Title: Gallus gallus A0A1D5NW88 (Uncharacterized protein)

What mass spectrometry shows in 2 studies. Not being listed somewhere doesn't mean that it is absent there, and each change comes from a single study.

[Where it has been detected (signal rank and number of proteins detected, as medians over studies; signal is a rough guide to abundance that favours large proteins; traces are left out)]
• DT40 cells; rank 480 of 6100 (1 study)
• skeletal muscle; rank 370 of 1000 (1 study)
• liver; rank 450 of 1200 (1 study)